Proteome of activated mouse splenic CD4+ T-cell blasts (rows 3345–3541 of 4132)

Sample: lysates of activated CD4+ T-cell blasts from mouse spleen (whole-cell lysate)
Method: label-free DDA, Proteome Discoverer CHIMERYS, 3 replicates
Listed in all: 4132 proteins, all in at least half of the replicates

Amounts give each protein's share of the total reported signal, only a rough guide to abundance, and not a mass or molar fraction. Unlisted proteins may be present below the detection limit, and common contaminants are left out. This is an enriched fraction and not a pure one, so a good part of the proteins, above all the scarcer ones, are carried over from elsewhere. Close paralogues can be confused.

GDP-fucose protein O-fucosyltransferase 2 (Pofut2): 5.9 ppm, annotated in: endoplasmic reticulum and Golgi; Triokinase/FMN cyclase (Tkfc): 5.9 ppm; cGMP-inhibited 3',5'-cyclic phosphodiesterase 3B (Pde3b): 5.9 ppm, annotated in: membrane; Mitochondrial import inner membrane translocase subunit Tim8 A (Timm8a1): 5.9 ppm, annotated in: mitochondrion; Methylcrotonoyl-CoA carboxylase subunit alpha, mitochondrial (Mccc1): 5.9 ppm, annotated in: mitochondrion; Src-like-adapter (Sla): 5.9 ppm, annotated in: cytoplasm and endosome; DNA replication complex GINS protein SLD5 (Gins4): 5.9 ppm, annotated in: nucleus and chromosome; RNA-binding protein FXR2 (Fxr2): 5.8 ppm, annotated in: cytoplasm and cytoplasmic ribonucleoprotein granule; DNA excision repair protein ERCC-6-like (Ercc6l): 5.8 ppm, annotated in: chromosome and centromere; Ral GTPase-activating protein subunit alpha-2 (Ralgapa2): 5.8 ppm, annotated in: cytoplasm; Ataxin-1 (Atxn1): 5.8 ppm, annotated in: cytoplasm and nucleus; Small ribosomal subunit protein mS33 (Mrps33): 5.8 ppm, annotated in: mitochondrion; Deaminated glutathione amidase (Nit1): 5.8 ppm, annotated in: mitochondrion and cytoplasm; Synaptophysin-like protein 1 (Sypl1): 5.8 ppm, annotated in: cytoplasmic vesicle membrane and melanosome; RNA-binding protein Musashi homolog 2 (Msi2): 5.8 ppm, annotated in: cytoplasm; Transcription factor E2F4 (E2f4): 5.8 ppm, annotated in: nucleus; Pericentrin (Pcnt): 5.8 ppm, annotated in: cytoplasm and cytoskeleton; Exportin-6 (Xpo6): 5.8 ppm, annotated in: nucleus and cytoplasm; Peroxisomal membrane protein PEX14 (Pex14): 5.8 ppm, annotated in: peroxisome.
GPI-anchor transamidase (Pigk): 5.8 ppm, annotated in: endoplasmic reticulum; Transcription initiation factor TFIID subunit 9 (Taf9): 5.8 ppm, annotated in: nucleus; B- and T-lymphocyte attenuator (Btla): 5.7 ppm, annotated in: cell membrane; Immunity-related GTPase family M protein 2 (Irgm2): 5.7 ppm, annotated in: cytoplasmic vesicle membrane and Golgi; Calcium-transporting ATPase type 2C member 1 (Atp2c1): 5.7 ppm, annotated in: Golgi; Interferon-induced, double-stranded RNA-activated protein kinase (Eif2ak2): 5.7 ppm, annotated in: cytoplasm and nucleus; Sigma non-opioid intracellular receptor 1 (Sigmar1): 5.7 ppm, annotated in: nucleus and cytoplasmic vesicle; Bifunctional arginine demethylase and lysyl-hydroxylase JMJD6 (Jmjd6): 5.7 ppm, annotated in: nucleus and nucleoplasm; Zinc finger protein 592 (Znf592): 5.7 ppm, annotated in: nucleus; Cytosolic iron-sulfur assembly component 2A (Ciao2a): 5.7 ppm, annotated in: cytoplasm; Cationic amino acid transporter 3 (Slc7a3): 5.7 ppm, annotated in: cell membrane; Activating signal cointegrator 1 complex subunit 3 (Ascc3): 5.7 ppm, annotated in: nucleus and cytoplasm; CapZ-interacting protein (Rcsd1): 5.7 ppm; Membrane-bound acylglycerophosphatidylinositol O-acyltransferase MBOAT7 (Mboat7): 5.7 ppm, annotated in: endoplasmic reticulum; Inducible T-cell costimulator (Icos): 5.6 ppm, annotated in: cell membrane; CTD small phosphatase-like protein 2 (Ctdspl2): 5.6 ppm; mRNA (2'-O-methyladenosine-N(6)-)-methyltransferase (Pcif1): 5.6 ppm, annotated in: nucleus; MICOS complex subunit Mic25 (Chchd6): 5.6 ppm, annotated in: mitochondrion; Methylmalonyl-CoA mutase, mitochondrial (Mmut): 5.6 ppm, annotated in: mitochondrion and cytoplasm.
Polyhomeotic-like protein 2 (Phc2): 5.6 ppm, annotated in: nucleus; Microtubule-associated protein 1 light chain 3 beta (Map1lc3b): 5.6 ppm, annotated in: cytoplasmic vesicle and autophagosome membrane; Protein S100-A4 (S100a4): 5.6 ppm, annotated in: secreted and nucleus; Pre-mRNA-splicing factor 38B (Prpf38b): 5.6 ppm, annotated in: nucleus; AT-rich interactive domain-containing protein 2 (Arid2): 5.6 ppm, annotated in: nucleus; Protein scribble homolog (Scrib): 5.6 ppm, annotated in: cell membrane and cell junction; PIH1 domain-containing protein 1 (Pih1d1): 5.6 ppm, annotated in: nucleus; Inositol 1,4,5-triphosphate receptor associated 2 (Irag2): 5.5 ppm, annotated in: cytoplasm and endoplasmic reticulum; CCR4-NOT transcription complex subunit 2 (Cnot2): 5.5 ppm, annotated in: cytoplasm and nucleus; Putative adenosylhomocysteinase 3 (Ahcyl2): 5.5 ppm, annotated in: cytoplasm and microsome; Inorganic pyrophosphatase 2, mitochondrial (Ppa2): 5.5 ppm, annotated in: mitochondrion; Tumor protein p63-regulated gene 1-like protein (Tprg1l): 5.5 ppm, annotated in: cytoplasmic vesicle and secretory vesicle; Friend leukemia integration 1 transcription factor (Fli1): 5.5 ppm, annotated in: nucleus; FMR1-interacting protein NUFIP2 (Nufip2): 5.5 ppm, annotated in: nucleus and cytoplasm; EKC/KEOPS complex subunit Tp53rkb (Tp53rkb): 5.5 ppm, annotated in: nucleus; Phosphatidylinositol-3,5-bisphosphate 3-phosphatase MTMR2 (Mtmr2): 5.5 ppm, annotated in: cytoplasm and early endosome membrane; Haloacid dehalogenase-like hydrolase domain-containing protein 2 (Hdhd2): 5.5 ppm; MIT domain-containing protein 1 (Mitd1): 5.5 ppm, annotated in: late endosome membrane and midbody; Pogo transposable element with ZNF domain (Pogz): 5.5 ppm, annotated in: nucleus and chromosome.
U5 small nuclear ribonucleoprotein TSSC4 (Tssc4): 5.5 ppm, annotated in: nucleus and cytoplasm; MOB kinase activator 2 (Mob2): 5.5 ppm, annotated in: nucleus and cytoplasm; Acyl carrier protein, mitochondrial (Ndufab1): 5.5 ppm, annotated in: mitochondrion; TNFAIP3-interacting protein 1 (Tnip1): 5.5 ppm, annotated in: cytoplasm and nucleus; 26S proteasome non-ATPase regulatory subunit 10 (Psmd10): 5.5 ppm, annotated in: cytoplasm and nucleus; Tumor necrosis factor receptor superfamily member 10B (Tnfrsf10b): 5.5 ppm, annotated in: membrane; General transcription factor IIE subunit 2 (Gtf2e2): 5.5 ppm, annotated in: nucleus; Neurabin-2 (Ppp1r9b): 5.5 ppm, annotated in: cytoplasm and cytoskeleton; Small ribosomal subunit protein uS17m (Mrps17): 5.4 ppm, annotated in: mitochondrion; Lipase maturation factor 2 (Lmf2): 5.4 ppm, annotated in: endoplasmic reticulum; Epimerase family protein SDR39U1 (Sdr39u1): 5.4 ppm; Cancer-related nucleoside-triphosphatase homolog (Ntpcr): 5.4 ppm; NAD(P) transhydrogenase, mitochondrial (Nnt): 5.4 ppm, annotated in: mitochondrion; Ribosomal protein S6 kinase alpha-5 (Rps6ka5): 5.4 ppm, annotated in: nucleus; Sacsin (Sacs): 5.4 ppm, annotated in: cytoplasm; Ufm1-specific protease 2 (Ufsp2): 5.4 ppm, annotated in: endoplasmic reticulum and cytoplasm; Carboxy-terminal domain RNA polymerase II polypeptide A small phosphatase 2 (Ctdsp2): 5.4 ppm, annotated in: nucleus; Thrombospondin-1 (Thbs1): 5.4 ppm, annotated in: secreted and cell surface; DNA-directed RNA polymerase III subunit RPC3 (Polr3c): 5.4 ppm, annotated in: nucleus.
Elongator complex protein 6 (Elp6): 5.4 ppm, annotated in: cytoplasm and nucleus; Scinderin (Scin): 5.3 ppm, annotated in: cytoplasm and cytoskeleton; Protein virilizer homolog (Virma): 5.3 ppm, annotated in: nucleus and nucleoplasm; THO complex subunit 5 homolog (Thoc5): 5.3 ppm, annotated in: nucleus and cytoplasm; Neurofilament heavy polypeptide (Nefh): 5.3 ppm, annotated in: cytoplasm and cytoskeleton; Rab3 GTPase-activating protein non-catalytic subunit (Rab3gap2): 5.3 ppm, annotated in: cytoplasm and endoplasmic reticulum; STING ER exit protein (Steep1): 5.3 ppm, annotated in: cytoplasm and endoplasmic reticulum; CYFIP-related Rac1 interactor A (Cyria): 5.3 ppm, annotated in: membrane; Acyl-CoA 6-desaturase (Fads2): 5.3 ppm, annotated in: endoplasmic reticulum; Transcription factor Dp-1 (Tfdp1): 5.3 ppm, annotated in: nucleus and cytoplasm; Histone acetyltransferase KAT2A (Kat2a): 5.3 ppm, annotated in: nucleus and chromosome; Maternal embryonic leucine zipper kinase (Melk): 5.3 ppm, annotated in: cell membrane; B-cell lymphoma/leukemia 11B (Bcl11b): 5.3 ppm, annotated in: nucleus; ATP-dependent DNA helicase DDX31 (Ddx31): 5.3 ppm, annotated in: nucleus and nucleolus; Separin (Espl1): 5.3 ppm, annotated in: cytoplasm and nucleus; ATP synthase F(1) complex subunit epsilon, mitochondrial (Atp5f1e): 5.3 ppm, annotated in: mitochondrion; Cytochrome b-c1 complex subunit 7 (Uqcrb): 5.2 ppm, annotated in: mitochondrion; Phosphoinositide 3-kinase regulatory subunit 4 (Pik3r4): 5.2 ppm, annotated in: late endosome and cytoplasmic vesicle; Peroxisomal biogenesis factor 3 (Pex3): 5.2 ppm, annotated in: peroxisome.
Ribonuclease P protein subunit p38 (Rpp38): 5.2 ppm, annotated in: nucleus and nucleolus; Ceramide transfer protein (Cert1): 5.2 ppm, annotated in: cytoplasm and Golgi; Arginyl-tRNA--protein transferase 1 (Ate1): 5.2 ppm, annotated in: nucleus and cytoplasm; Interferon-related developmental regulator 2 (Ifrd2): 5.2 ppm; Polypeptide N-acetylgalactosaminyltransferase 2 (Galnt2): 5.2 ppm, annotated in: Golgi and secreted; Ribonuclease P protein subunit p40 (Rpp40): 5.2 ppm, annotated in: nucleus and nucleolus; F-box only protein 3 (Fbxo3): 5.2 ppm, annotated in: nucleus; NADH dehydrogenase [ubiquinone] 1 beta subcomplex subunit 8, mitochondrial (Ndufb8): 5.1 ppm, annotated in: mitochondrion; CCR4-NOT transcription complex subunit 8 (Cnot8): 5.1 ppm, annotated in: cytoplasm and nucleus; Germinal-center associated nuclear protein (Mcm3ap): 5.1 ppm, annotated in: cytoplasm and nucleus; Protein PAT1 homolog 1 (Patl1): 5.1 ppm, annotated in: cytoplasm and p-body; Unconventional myosin-Vb (Myo5b): 5.1 ppm, annotated in: cytoplasm; Protein phosphatase PTC7 homolog (Pptc7): 5.1 ppm, annotated in: mitochondrion; Tumor necrosis factor ligand superfamily member 14 (Tnfsf14): 5.1 ppm, annotated in: cell membrane and secreted; V-type proton ATPase subunit F (Atp6v1f): 5.1 ppm, annotated in: cytoplasmic vesicle and secretory vesicle; Methanethiol oxidase (Selenbp1): 5.1 ppm, annotated in: nucleus and cytoplasm; Golgi phosphoprotein 3-like (Golph3l): 5.1 ppm, annotated in: Golgi; Transport and Golgi organization protein 1 homolog (Mia3): 5.1 ppm, annotated in: endoplasmic reticulum; ATPase family gene 2 protein homolog A (Afg2a): 5.1 ppm, annotated in: cytoplasm and mitochondrion.
Uncharacterized protein C11orf98 homolog (Q9D937): 5.1 ppm; Transforming growth factor beta activator LRRC32 (Lrrc32): 5.1 ppm, annotated in: cell membrane and cell surface; c-Myc-binding protein (Mycbp): 5.1 ppm, annotated in: cytoplasm and nucleus; POU domain, class 2, transcription factor 1 (Pou2f1): 5 ppm, annotated in: nucleus; E3 ubiquitin-protein ligase NEDD4 (Nedd4): 5 ppm, annotated in: cytoplasm and nucleus; SURP and G-patch domain-containing protein 1 (Sugp1): 5 ppm, annotated in: nucleus; Interleukin-1 receptor accessory protein (Il1rap): 5 ppm, annotated in: cell membrane and secreted; Sodium/hydrogen exchanger 6 (Slc9a6): 5 ppm, annotated in: endosome membrane and recycling endosome membrane; Nicotinamide/nicotinic acid mononucleotide adenylyltransferase 1 (Nmnat1): 5 ppm, annotated in: nucleus and cytoplasm; Protein tyrosine phosphatase type IVA 3 (Ptp4a3): 5 ppm, annotated in: cell membrane and early endosome; Nischarin (Nisch): 5 ppm, annotated in: cell membrane and cytoplasm; GPN-loop GTPase 2 (Gpn2): 5 ppm; Neuropilin-1 (Nrp1): 5 ppm, annotated in: mitochondrion and cell membrane; G1/S-specific cyclin-D2 (Ccnd2): 5 ppm, annotated in: nucleus and cytoplasm; Ras-related protein Rap-2b (Rap2b): 4.9 ppm, annotated in: recycling endosome membrane; Pre-mRNA-splicing factor SLU7 (Slu7): 4.9 ppm, annotated in: nucleus and cytoplasm; Transmembrane emp24 domain-containing protein 3 (Tmed3): 4.9 ppm, annotated in: endoplasmic reticulum and Golgi; Tumor necrosis factor receptor superfamily member 8 (Tnfrsf8): 4.9 ppm, annotated in: cell membrane; Sialidase-3 (Neu3): 4.9 ppm, annotated in: cell membrane and membrane.
Kynurenine--oxoglutarate transaminase 3 (Kyat3): 4.9 ppm; Tartrate-resistant acid phosphatase type 5 (Acp5): 4.9 ppm, annotated in: lysosome; Protein SCO2 homolog, mitochondrial (Sco2): 4.9 ppm, annotated in: mitochondrion; Death-inducer obliterator 1 (Dido1): 4.9 ppm, annotated in: cytoplasm and nucleus; Protein YIPF4 (Yipf4): 4.9 ppm, annotated in: Golgi; Rho GTPase-activating protein 5 (Arhgap5): 4.9 ppm, annotated in: cytoplasm and cell membrane; Nuclear receptor subfamily 4 group A member 3 (Nr4a3): 4.9 ppm, annotated in: nucleus; Ubiquitin-like modifier-activating enzyme 5 (Uba5): 4.9 ppm, annotated in: cytoplasm and nucleus; Neutral cholesterol ester hydrolase 1 (Nceh1): 4.9 ppm, annotated in: cell membrane and microsome; Plasma membrane calcium-transporting ATPase 4 (Atp2b4): 4.9 ppm, annotated in: membrane and cell projection; Ubiquitin-conjugating enzyme E2 D2 (Ube2d2): 4.9 ppm; Interleukin-10 receptor subunit beta (Il10rb): 4.9 ppm, annotated in: membrane; Large ribosomal subunit protein uL29m (Mrpl47): 4.9 ppm, annotated in: mitochondrion; Integrator complex subunit 7 (Ints7): 4.9 ppm, annotated in: nucleus and chromosome; Polypeptide N-acetylgalactosaminyltransferase 1 (Galnt1): 4.8 ppm, annotated in: Golgi and secreted; Protein SHQ1 homolog (Shq1): 4.8 ppm, annotated in: cytoplasm and cytosol; Small ribosomal subunit protein bS21m (Mrps21): 4.8 ppm, annotated in: mitochondrion; Dehydrogenase/reductase SDR family member 7B (Dhrs7b): 4.8 ppm, annotated in: endoplasmic reticulum; Peptidyl-prolyl cis-trans isomerase NIMA-interacting 4 (Pin4): 4.8 ppm, annotated in: nucleus and nucleolus.
Transmembrane protein 126A (Tmem126a): 4.8 ppm, annotated in: mitochondrion; GTPase Era, mitochondrial (Eral1): 4.8 ppm, annotated in: mitochondrion; Vacuole membrane protein 1 (Vmp1): 4.8 ppm, annotated in: endoplasmic reticulum and cell membrane; Centriolin (Cntrl): 4.8 ppm, annotated in: cytoplasm and cytoskeleton; Zinc-regulated GTPase metalloprotein activator 1 (Zng1): 4.8 ppm, annotated in: nucleus; CD160 antigen (Cd160): 4.8 ppm, annotated in: cell membrane and secreted; RNA-binding protein 7 (Rbm7): 4.8 ppm, annotated in: nucleus and nucleoplasm; Putative E3 ubiquitin-protein ligase UBR7 (Ubr7): 4.8 ppm; PDZ and LIM domain protein 5 (Pdlim5): 4.8 ppm, annotated in: postsynaptic density and presynapse; Transmembrane protein 11, mitochondrial (Tmem11): 4.8 ppm, annotated in: mitochondrion; E3 ubiquitin-protein ligase CHIP (Stub1): 4.8 ppm, annotated in: cytoplasm and nucleus; tRNA (guanine(26)-N(2))-dimethyltransferase (Trmt1): 4.7 ppm, annotated in: mitochondrion and nucleus; Vesicle-associated membrane protein 3 (Vamp3): 4.7 ppm, annotated in: early endosome membrane and recycling endosome membrane; Gamma-tubulin complex component 3 (Tubgcp3): 4.7 ppm, annotated in: cytoplasm and cytoskeleton; 3-mercaptopyruvate sulfurtransferase (Mpst): 4.7 ppm, annotated in: cytoplasm and mitochondrion; Deoxyhypusine synthase (Dhps): 4.7 ppm; Rho guanine nucleotide exchange factor 39 (Arhgef39): 4.7 ppm, annotated in: cell membrane; Phosphatidate cytidylyltransferase, mitochondrial (Tamm41): 4.7 ppm, annotated in: mitochondrion; Exocyst complex component 3 (Exoc3): 4.7 ppm, annotated in: cytoplasm and perinuclear region.
WD repeat and FYVE domain-containing protein 1 (Wdfy1): 4.7 ppm, annotated in: early endosome; Microtubule-associated protein RP/EB family member 2 (Mapre2): 4.7 ppm, annotated in: cytoplasm and cytoskeleton; Protein HGH1 homolog (Hgh1): 4.7 ppm; Double-stranded RNA-specific adenosine deaminase (Adar): 4.7 ppm, annotated in: cytoplasm and nucleus; Ribosome quality control complex subunit TCF25 (Tcf25): 4.7 ppm, annotated in: nucleus and cytoplasm; Intraflagellar transport protein 25 homolog (Ift25): 4.7 ppm, annotated in: cell projection and cilium; Pre-mRNA-processing factor 39 (Prpf39): 4.7 ppm, annotated in: nucleus; 5'-deoxynucleotidase HDDC2 (Hddc2): 4.6 ppm; DENN domain-containing protein 1B (Dennd1b): 4.6 ppm, annotated in: cytoplasm and cytosol; DNA/RNA-binding protein KIN17 (Kin): 4.6 ppm, annotated in: nucleus and cytoplasm; Evolutionarily conserved signaling intermediate in Toll pathway, mitochondrial (Ecsit): 4.6 ppm, annotated in: cytoplasm and nucleus; Formin-binding protein 4 (Fnbp4): 4.6 ppm; Syntaxin-binding protein 6 (Stxbp6): 4.6 ppm, annotated in: cytoplasm and membrane; Acetyl-coenzyme A synthetase 2-like, mitochondrial (Acss1): 4.6 ppm, annotated in: mitochondrion; DNA-directed RNA polymerase I subunit RPA34 (Polr1g): 4.6 ppm, annotated in: nucleus and nucleolus; Apoptotic protease-activating factor 1 (Apaf1): 4.6 ppm, annotated in: cytoplasm; Beta-1-syntrophin (Sntb1): 4.6 ppm, annotated in: cell membrane and sarcolemma; Prostaglandin reductase 2 (Ptgr2): 4.6 ppm, annotated in: cytoplasm; Ester hydrolase C11orf54 homolog (Bkgd): 4.6 ppm, annotated in: nucleus and cytoplasm.
BMP-2-inducible protein kinase (Bmp2k): 4.5 ppm, annotated in: nucleus; Brefeldin A-inhibited guanine nucleotide-exchange protein 2 (Arfgef2): 4.5 ppm, annotated in: cytoplasm and membrane; Alpha-mannosidase 2C1 (Man2c1): 4.5 ppm, annotated in: cytoplasm; ATP-dependent (S)-NAD(P)H-hydrate dehydratase (Naxd): 4.5 ppm, annotated in: mitochondrion; WASH complex subunit 4 (Washc4): 4.5 ppm, annotated in: early endosome; ATP-binding cassette sub-family C member 4 (Abcc4): 4.5 ppm, annotated in: basolateral cell membrane and apical cell membrane; Maspardin (Spg21): 4.5 ppm, annotated in: cytoplasm.